## IGF1 versus no IGF1 in primary human myotubes on day 3 of serum-free differentiation (1 to 287 of 574)

Primary human myoblasts from thigh muscle biopsies were differentiated in serum-free, fatty acid–supplemented medium either with 100 ng/ml IGF1 or without it, and they were compared on day 3. IGF1 activates AKT and mTOR signalling, which drives protein synthesis and favours myoblast fusion and maturation.

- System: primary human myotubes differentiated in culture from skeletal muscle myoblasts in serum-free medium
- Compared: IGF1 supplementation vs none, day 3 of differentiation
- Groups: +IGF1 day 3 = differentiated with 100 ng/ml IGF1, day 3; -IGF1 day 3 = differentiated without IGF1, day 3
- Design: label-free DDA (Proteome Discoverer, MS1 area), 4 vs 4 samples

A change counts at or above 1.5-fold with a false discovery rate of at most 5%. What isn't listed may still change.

Of 4783 proteins compared, 317 were higher and 257 lower in “+IGF1 day 3” than in “-IGF1 day 3”.

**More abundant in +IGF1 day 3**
gene	description	fold	consistent_replicates
TNNI2	Troponin I, fast skeletal muscle	61-fold	4/4
SURF6	Surfeit locus protein 6	19-fold	2/2
MYH1	Myosin-1	13-fold	4/4
ZFYVE1	Zinc finger FYVE domain-containing protein 1	10-fold	4/4
ITGB1BP2	Integrin beta-1-binding protein 2	8.8-fold	4/4
SMTN	Smoothelin	8.4-fold	4/4
KCTD10	BTB/POZ domain-containing adapter for CUL3-mediated RhoA degradation protein 3	8.3-fold	4/4
SRL	Sarcalumenin	7.9-fold	4/4
ESF1	ESF1 homolog	7.2-fold	3/3
GM2A	Ganglioside GM2 activator	6.9-fold	4/4
FADS2	Acyl-CoA 6-desaturase	6.2-fold	3/3
KRR1	KRR1 small subunit processome component homolog	6.2-fold	4/4
CASQ2	Calsequestrin-2	6.1-fold	4/4
TNNT3	Troponin T, fast skeletal muscle	6-fold	4/4
SLC7A1	High affinity cationic amino acid transporter 1	6-fold	4/4
AFAP1L1	Actin filament-associated protein 1-like 1	5.7-fold	4/4
JPH1	Junctophilin-1	5.4-fold	4/4
EEF1A2	Elongation factor 1-alpha 2	5.4-fold	4/4
SERPINF1	Pigment epithelium-derived factor	5.3-fold	4/4
MYH3	Myosin-3	5.2-fold	4/4
TBC1D9B	TBC1 domain family member 9B	5-fold	4/4
NPNT	Nephronectin	4.9-fold	4/4
HMGCS1	Hydroxymethylglutaryl-CoA synthase, cytoplasmic	4.8-fold	4/4
C19orf47	Uncharacterized protein C19orf47	4.6-fold	4/4
AVL9	Late secretory pathway protein AVL9 homolog	4.6-fold	2/2
ANK1	Ankyrin-1	4.5-fold	4/4
VIRMA	Protein virilizer homolog	4.4-fold	4/4
WNK2	Serine/threonine-protein kinase WNK2	4.2-fold	2/2
HRC	Sarcoplasmic reticulum histidine-rich calcium-binding protein	4.2-fold	4/4
FITM1	Fat storage-inducing transmembrane protein 1	4.2-fold	3/3
HSD17B7	3-keto-steroid reductase/17-beta-hydroxysteroid dehydrogenase 7	4.2-fold	2/2
TNNC1	Troponin C, slow skeletal and cardiac muscles	4.1-fold	4/4
TNNC2	Troponin C, skeletal muscle	4.1-fold	4/4
OGFOD1	Prolyl 3-hydroxylase OGFOD1	4-fold	4/4
FAM3C	Protein FAM3C	4-fold	4/4
CARNS1	Carnosine synthase 1	4-fold	4/4
TNNT2	Troponin T, cardiac muscle	3.9-fold	4/4
PROB1	Proline-rich basic protein 1	3.9-fold	4/4
ISYNA1	Inositol-3-phosphate synthase 1	3.8-fold	4/4
PARN	Poly(A)-specific ribonuclease PARN	3.7-fold	4/4
DPP4	Dipeptidyl peptidase 4	3.6-fold	4/4
SCD	Stearoyl-CoA desaturase	3.6-fold	4/4
DDHD2	Triacylglycerol hydrolase DDHD2	3.5-fold	4/4
HECTD3	E3 ubiquitin-protein ligase HECTD3	3.5-fold	4/4
TPM2	Tropomyosin beta chain	3.5-fold	4/4
MYH7	Myosin-7	3.4-fold	4/4
MYBPH	Myosin-binding protein H	3.4-fold	4/4
MSMO1	Methylsterol monooxygenase 1	3.4-fold	4/4
MYH8	Myosin-8	3.4-fold	4/4
MYL5	Myosin light chain 5	3.4-fold	4/4
ARPP21	cAMP-regulated phosphoprotein 21	3.3-fold	4/4
MYL1	Myosin light chain 1/3, skeletal muscle isoform	3.2-fold	4/4
LAMTOR4	Ragulator complex protein LAMTOR4	3.2-fold	3/3
DCLK2	Serine/threonine-protein kinase DCLK2	3.2-fold	3/3
RSC1A1	Regulatory solute carrier protein family 1 member 1	3.2-fold	4/4
ACTA1	Actin, alpha skeletal muscle	3.2-fold	4/4
FDFT1	Squalene synthase	3.2-fold	4/4
LDB3	LIM domain-binding protein 3	3.2-fold	4/4
NUDT1	Oxidized purine nucleoside triphosphate hydrolase	3.1-fold	4/4
REEP1	Receptor expression-enhancing protein 1	3.1-fold	4/4
MYL6B	Myosin light chain 6B	3.1-fold	4/4
SLC25A46	Mitochondrial outer membrane protein SLC25A46	3-fold	4/4
HGH1	Protein HGH1 homolog	3-fold	4/4
SMYD1	Histone-lysine N-methyltransferase SMYD1	3-fold	4/4
PPP1R12B	Protein phosphatase 1 regulatory subunit 12B	3-fold	4/4
DNAJB6	DnaJ homolog subfamily B member 6	2.9-fold	4/4
BNIP2	BCL2/adenovirus E1B 19 kDa protein-interacting protein 2	2.8-fold	4/4
USP13	Ubiquitin carboxyl-terminal hydrolase 13	2.8-fold	4/4
DNAJB5	DnaJ homolog subfamily B member 5	2.8-fold	4/4
EXOC1	Exocyst complex component 1	2.8-fold	4/4
SPAST	Spastin	2.8-fold	2/2
AAGAB	Alpha- and gamma-adaptin-binding protein p34	2.8-fold	4/4
CACNG1	Voltage-dependent calcium channel gamma-1 subunit	2.8-fold	4/4
ACTN2	Alpha-actinin-2	2.8-fold	4/4
RCSD1	CapZ-interacting protein	2.8-fold	4/4
IDI1	Isopentenyl-diphosphate Delta-isomerase 1	2.7-fold	4/4
CKM	Creatine kinase M-type	2.7-fold	4/4
MYL4	Myosin light chain 4	2.7-fold	4/4
TMOD1	Tropomodulin-1	2.7-fold	4/4
BIN1	Myc box-dependent-interacting protein 1	2.7-fold	4/4
IPO4	Importin-4	2.7-fold	4/4
LIMD1	LIM domain-containing protein 1	2.7-fold	4/4
LMBRD2	G-protein coupled receptor-associated protein LMBRD2	2.6-fold	4/4
LARP4	La-related protein 4	2.6-fold	4/4
TXLNG	Gamma-taxilin	2.6-fold	3/3
AIF1L	Allograft inflammatory factor 1-like	2.6-fold	4/4
LAMA5	Laminin subunit alpha-5	2.6-fold	4/4
PSMA2	Proteasome subunit alpha type-2	2.6-fold	4/4
MYL11	Myosin regulatory light chain 11	2.5-fold	4/4
THBS1	Thrombospondin-1	2.5-fold	4/4
MYOZ2	Myozenin-2	2.5-fold	4/4
SH2B2	SH2B adapter protein 2	2.5-fold	3/3
RIPOR2	Rho family-interacting cell polarization regulator 2	2.5-fold	4/4
GEMIN4	Gem-associated protein 4	2.5-fold	4/4
NACA4P	Putative nascent polypeptide-associated complex subunit alpha-like protein	2.5-fold	4/4
STBD1	Starch-binding domain-containing protein 1	2.5-fold	4/4
OTUD6B	Deubiquitinase OTUD6B	2.5-fold	4/4
FAM20B	Glycosaminoglycan xylosylkinase	2.5-fold	4/4
MYCBP	c-Myc-binding protein	2.5-fold	4/4
ENO3	Beta-enolase	2.5-fold	4/4
STAC3	SH3 and cysteine-rich domain-containing protein 3	2.5-fold	4/4
RNF31	E3 ubiquitin-protein ligase RNF31	2.5-fold	4/4
FBXO30	F-box only protein 30	2.4-fold	4/4
PANX1	Pannexin-1	2.4-fold	4/4
ACSL1	Long-chain-fatty-acid--CoA ligase 1	2.4-fold	4/4
TNNI1	Troponin I, slow skeletal muscle	2.4-fold	4/4
FAM50A	Protein FAM50A	2.4-fold	4/4
MSTO1	Protein misato homolog 1	2.4-fold	4/4
CRYZL1	Quinone oxidoreductase-like protein 1	2.4-fold	4/4
RBM24	RNA-binding protein 24	2.4-fold	4/4
RPS27	Small ribosomal subunit protein eS27	2.3-fold	4/4
SDF2L1	Stromal cell-derived factor 2-like protein 1	2.3-fold	4/4
NUCB1	Nucleobindin-1	2.3-fold	4/4
TRAFD1	TRAF-type zinc finger domain-containing protein 1	2.3-fold	4/4
MVD	Diphosphomevalonate decarboxylase	2.3-fold	4/4
MYBPC2	Myosin-binding protein C, fast-type	2.3-fold	4/4
DCLK1	Serine/threonine-protein kinase DCLK1	2.3-fold	4/4
RNF181	E3 ubiquitin-protein ligase RNF181	2.3-fold	4/4
BCAR1	Breast cancer anti-estrogen resistance protein 1	2.3-fold	4/4
ANKLE2	Ankyrin repeat and LEM domain-containing protein 2	2.2-fold	4/4
KCNN3	Small conductance calcium-activated potassium channel protein 3	2.2-fold	4/4
CKMT2	Creatine kinase S-type, mitochondrial	2.2-fold	4/4
MGAT2	Alpha-1,6-mannosyl-glycoprotein 2-beta-N-acetylglucosaminyltransferase	2.2-fold	4/4
ABLIM3	Actin-binding LIM protein 3	2.2-fold	4/4
BET1L	BET1-like protein	2.1-fold	3/3
PPP2R1B	Serine/threonine-protein phosphatase 2A 65 kDa regulatory subunit A beta isoform	2.1-fold	4/4
CDC23	Cell division cycle protein 23 homolog	2.1-fold	4/4
SLC25A20	Mitochondrial carnitine/acylcarnitine carrier protein	2.1-fold	4/4
HACD1	Very-long-chain (3R)-3-hydroxyacyl-CoA dehydratase 1	2.1-fold	4/4
KIF2A	Kinesin-like protein KIF2A	2.1-fold	4/4
INPPL1	Phosphatidylinositol 3,4,5-trisphosphate 5-phosphatase 2	2.1-fold	4/4
DMPK	Myotonin-protein kinase	2.1-fold	4/4
HSPB3	Heat shock protein beta-3	2.1-fold	4/4
DDX56	Probable ATP-dependent RNA helicase DDX56	2.1-fold	4/4
TRIM54	Tripartite motif-containing protein 54	2.1-fold	4/4
UBE2G2	Ubiquitin-conjugating enzyme E2 G2	2.1-fold	4/4
MEF2C	Myocyte-specific enhancer factor 2C	2.1-fold	4/4
SHISA4	Protein shisa-4	2.1-fold	4/4
CYLD	Ubiquitin carboxyl-terminal hydrolase CYLD	2.1-fold	4/4
SORT1	Sortilin	2-fold	4/4
SLC4A1AP	Kanadaptin	2-fold	4/4
SRPK3	SRSF protein kinase 3	2-fold	4/4
ULK3	Serine/threonine-protein kinase ULK3	2-fold	4/4
TCAF1	TRPM8 channel-associated factor 1	2-fold	4/4

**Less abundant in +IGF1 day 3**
gene	description	fold	consistent_replicates
TIMP3	Metalloproteinase inhibitor 3	6.9-fold	2/2
ARHGAP29	Rho GTPase-activating protein 29	5.2-fold	4/4
NTN4	Netrin-4	5.1-fold	2/2
ACVR1	Activin receptor type-1	4.3-fold	4/4
ABCC4	ATP-binding cassette sub-family C member 4	4.2-fold	4/4
EPN2	Epsin-2	3.9-fold	4/4
FMC1	Protein FMC1 homolog	3.8-fold	4/4
MXRA8	Matrix remodeling-associated protein 8	3.7-fold	4/4
RNASET2	Ribonuclease T2	3.6-fold	4/4
TXNIP	Thioredoxin-interacting protein	3.5-fold	3/3
GHITM	Growth hormone-inducible transmembrane protein	3.4-fold	3/3
TNXB	Tenascin-X	3.4-fold	4/4
FN3K	Fructosamine-3-kinase	3.3-fold	4/4
BNIP3L	BCL2/adenovirus E1B 19 kDa protein-interacting protein 3-like	3.2-fold	4/4
CCDC80	Coiled-coil domain-containing protein 80	3.2-fold	4/4
DKK1	Dickkopf-related protein 1	3.2-fold	4/4
FBLN1	Fibulin-1	3.1-fold	3/3
AMPD3	AMP deaminase 3	3.1-fold	4/4
NLRX1	NLR family member X1	3-fold	4/4
MICAL2	[F-actin]-monooxygenase MICAL2	3-fold	4/4
THNSL1	Threonine synthase-like 1	3-fold	3/3
SAMD9	Sterile alpha motif domain-containing protein 9	3-fold	4/4
EFEMP2	EGF-containing fibulin-like extracellular matrix protein 2	2.9-fold	4/4
HCCS	Holocytochrome c-type synthase	2.9-fold	4/4
PTEN	Phosphatidylinositol 3,4,5-trisphosphate 3-phosphatase and dual-specificity protein phosphatase PTEN	2.9-fold	3/3
CDC42BPA	Serine/threonine-protein kinase MRCK alpha	2.8-fold	4/4
PEG10	Retrotransposon-derived protein PEG10	2.8-fold	4/4
ZNF787	Zinc finger protein 787	2.8-fold	4/4
EGFR	Epidermal growth factor receptor	2.8-fold	4/4
TFPI2	Tissue factor pathway inhibitor 2	2.8-fold	4/4
CEP97	Centrosomal protein of 97 kDa	2.8-fold	3/3
RECK	Reversion-inducing cysteine-rich protein with Kazal motifs	2.8-fold	4/4
PPP4R1	Serine/threonine-protein phosphatase 4 regulatory subunit 1	2.7-fold	4/4
OARD1	ADP-ribose glycohydrolase OARD1	2.7-fold	4/4
CTSB	Cathepsin B	2.7-fold	4/4
FRMD8	FERM domain-containing protein 8	2.6-fold	4/4
EMP3	Epithelial membrane protein 3	2.6-fold	2/2
RAPGEF6	Rap guanine nucleotide exchange factor 6	2.6-fold	4/4
SMPD4	Sphingomyelin phosphodiesterase 4	2.6-fold	4/4
ARMC9	LisH domain-containing protein ARMC9	2.6-fold	4/4
LAMA1	Laminin subunit alpha-1	2.5-fold	4/4
PLAUR	Urokinase plasminogen activator surface receptor	2.5-fold	4/4
RAB11A	Ras-related protein Rab-11A	2.5-fold	4/4
NDRG1	Protein NDRG1	2.5-fold	4/4
NAGA	Alpha-N-acetylgalactosaminidase	2.5-fold	4/4
CNTNAP1	Contactin-associated protein 1	2.4-fold	4/4
GREM1	Gremlin-1	2.4-fold	4/4
NT5E	5'-nucleotidase	2.4-fold	4/4
SUPT6H	Transcription elongation factor SPT6	2.4-fold	4/4
BST1	ADP-ribosyl cyclase/cyclic ADP-ribose hydrolase 2	2.4-fold	4/4
CD9	CD9 antigen	2.3-fold	4/4
DYNLL2	Dynein light chain 2, cytoplasmic	2.3-fold	2/2
TAB2	TGF-beta-activated kinase 1 and MAP3K7-binding protein 2	2.3-fold	4/4
ALPL	Alkaline phosphatase, tissue-nonspecific isozyme	2.3-fold	4/4
PIP5K1A	Phosphatidylinositol 4-phosphate 5-kinase type-1 alpha	2.3-fold	4/4
FGF2	Fibroblast growth factor 2	2.3-fold	4/4
PTPRK	Receptor-type tyrosine-protein phosphatase kappa	2.3-fold	4/4
CDH13	Cadherin-13	2.3-fold	4/4
CCN1	CCN family member 1	2.3-fold	4/4
POGZ	Pogo transposable element with ZNF domain	2.3-fold	4/4
ANPEP	Aminopeptidase N	2.2-fold	4/4
CPQ	Carboxypeptidase Q	2.2-fold	4/4
CRLF1	Cytokine receptor-like factor 1	2.2-fold	3/3
BABAM1	BRISC and BRCA1-A complex member 1	2.2-fold	4/4
VMA21	Vacuolar ATPase assembly integral membrane protein VMA21	2.2-fold	4/4
CAV1	Caveolin-1	2.2-fold	4/4
SPIN1	Spindlin-1	2.2-fold	4/4
SNX9	Sorting nexin-9	2.2-fold	4/4
SLC44A1	Choline transporter-like protein 1	2.2-fold	4/4
ACOX3	Peroxisomal acyl-coenzyme A oxidase 3	2.2-fold	4/4
RND3	Rho-related GTP-binding protein RhoE	2.1-fold	4/4
MPZL1	Myelin protein zero-like protein 1	2.1-fold	4/4
DHRS1	Dehydrogenase/reductase SDR family member 1	2.1-fold	3/3
PPOX	Protoporphyrinogen oxidase	2.1-fold	4/4
MOXD1	DBH-like monooxygenase protein 1	2.1-fold	4/4
CDK5	Cyclin-dependent kinase 5	2.1-fold	4/4
PALM	Paralemmin-1	2.1-fold	4/4
AKAP12	A-kinase anchor protein 12	2.1-fold	4/4
NUP133	Nuclear pore complex protein Nup133	2-fold	4/4
GDI1	Rab GDP dissociation inhibitor alpha	2-fold	4/4
FTH1	Ferritin heavy chain	2-fold	4/4
RHOT1	Mitochondrial Rho GTPase 1	2-fold	4/4
MRRF	Ribosome-recycling factor, mitochondrial	2-fold	4/4
STK38L	Serine/threonine-protein kinase 38-like	2-fold	4/4
PTGFRN	Prostaglandin F2 receptor negative regulator	2-fold	4/4
FUCA2	Plasma alpha-L-fucosidase	2-fold	4/4
STAG2	Cohesin subunit SA-2	2-fold	4/4
CAVIN3	Caveolae-associated protein 3	2-fold	4/4
SLC44A2	Choline transporter-like protein 2	2-fold	4/4
SQOR	Sulfide:quinone oxidoreductase, mitochondrial	2-fold	4/4
CTSC	Dipeptidyl peptidase 1	2-fold	4/4
CTNNAL1	Alpha-catulin	2-fold	4/4
KRT7	Keratin, type II cytoskeletal 7	2-fold	4/4
ARG1	Arginase-1	2-fold	4/4
H3C1	Histone H3.1	2-fold	4/4
SP100	Nuclear autoantigen Sp-100	1.9-fold	4/4
HSD3B7	3 beta-hydroxysteroid dehydrogenase type 7	1.9-fold	4/4
CAV2	Caveolin-2	1.9-fold	4/4
ACAD9	Complex I assembly factor ACAD9, mitochondrial	1.9-fold	4/4
NOTCH2	Neurogenic locus notch homolog protein 2	1.9-fold	4/4
CD59	CD59 glycoprotein	1.9-fold	4/4
SOD2	Superoxide dismutase [Mn], mitochondrial	1.9-fold	4/4
MYBPC1	Myosin-binding protein C, slow-type	1.9-fold	4/4
VPS41	Vacuolar protein sorting-associated protein 41 homolog	1.9-fold	4/4
LXN	Latexin	1.9-fold	4/4
UBE2F	NEDD8-conjugating enzyme UBE2F	1.9-fold	4/4
SHFL	Shiftless antiviral inhibitor of ribosomal frameshifting protein	1.9-fold	4/4
PLPP3	Phospholipid phosphatase 3	1.9-fold	4/4
DGKZ	Diacylglycerol kinase zeta	1.9-fold	4/4
RAB27B	Ras-related protein Rab-27B	1.9-fold	3/3
CD109	CD109 antigen	1.9-fold	4/4
KRT18	Keratin, type I cytoskeletal 18	1.9-fold	4/4
FLOT1	Flotillin-1	1.9-fold	4/4
ENG	Endoglin	1.9-fold	4/4
STX2	Syntaxin-2	1.8-fold	4/4
MYH13	Myosin-13	1.8-fold	3/3
ATP6V0A4	V-type proton ATPase 116 kDa subunit a 4	1.8-fold	4/4
BLOC1S1	Biogenesis of lysosome-related organelles complex 1 subunit 1	1.8-fold	4/4
OGFR	Opioid growth factor receptor	1.8-fold	4/4
FUCA1	Tissue alpha-L-fucosidase	1.8-fold	4/4
GPNMB	Transmembrane glycoprotein NMB	1.8-fold	4/4
AKT3	RAC-gamma serine/threonine-protein kinase	1.8-fold	4/4
H1-3	Histone H1.3	1.8-fold	4/4
LAS1L	Ribosomal biogenesis protein LAS1L	1.8-fold	4/4
WARS2	Tryptophan--tRNA ligase, mitochondrial	1.8-fold	4/4
DCN	Decorin	1.8-fold	4/4
RBBP5	Retinoblastoma-binding protein 5	1.8-fold	4/4
TRIOBP	TRIO and F-actin-binding protein	1.8-fold	4/4
MACROH2A1	Core histone macro-H2A.1	1.8-fold	4/4
STXBP1	Syntaxin-binding protein 1	1.8-fold	4/4
CNOT2	CCR4-NOT transcription complex subunit 2	1.8-fold	4/4
CTSZ	Cathepsin Z	1.8-fold	4/4
NECAP2	Adaptin ear-binding coat-associated protein 2	1.8-fold	4/4
SEPTIN7	Septin-7	1.8-fold	4/4
AP1B1	AP-1 complex subunit beta-1	1.8-fold	4/4
MYLK	Myosin light chain kinase, smooth muscle	1.8-fold	4/4
H2AC21	Histone H2A type 2-B	1.8-fold	4/4
H2AC20	Histone H2A type 2-C	1.8-fold	4/4
HMGCL	Hydroxymethylglutaryl-CoA lyase, mitochondrial	1.8-fold	4/4
ALCAM	CD166 antigen	1.8-fold	4/4
ENPP1	Ectonucleotide pyrophosphatase/phosphodiesterase family member 1	1.8-fold	4/4
CDKN1C	Cyclin-dependent kinase inhibitor 1C	1.7-fold	3/3
HMGA1	High mobility group protein HMG-I/HMG-Y	1.7-fold	4/4

Fast-muscle and excitation–contraction proteins are higher with IGF1, including fast troponin I (about 60-fold), MYH1, fast troponin T, calsequestrin-2, sarcalumenin, junctophilin-1 and HRC, so IGF1 appears to advance differentiation. The cholesterol-supply proteins HMGCS1, CYP51A1 and LDLR are also higher, along with the nucleolar ribosome-biogenesis factors SURF6, ESF1 and KRR1, which fits growth signalling. Lower proteins include the PI3K antagonist PTEN, TXNIP and matrix proteins such as TIMP3, tenascin-X, fibulin-1 and CCDC80.